**YPL068C, Uncharacterized protein YPL068C, Saccharomyces cerevisiae**

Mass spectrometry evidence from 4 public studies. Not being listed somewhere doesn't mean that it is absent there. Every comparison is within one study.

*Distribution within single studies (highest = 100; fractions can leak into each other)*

  fractions of cultured cells: cytosol 100, 6,000 g pellet 10, 78,000 g pellet 9, 12,000 g pellet 8, down to 24,000 g pellet 4

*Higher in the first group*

  exponentially growing Saccharomyces cerevisiae W303 cells in YEPD medium at 25 °C | ubc4 deletion vs wild type | 1.7× (n=3)

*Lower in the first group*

  chromatin fraction of alpha-factor G1-arrested Saccharomyces cerevisiae cells | Zeocin vs untreated, in wild-type cells | 1.9× (n=3)

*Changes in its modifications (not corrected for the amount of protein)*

  S48 phosphorylation (Q02749): Saccharomyces cerevisiae cells grown in synthetic dextrose complete medium | rapamycin for 1 h vs untreated, in npr1 deletion cells | 3.9× lower (n=3)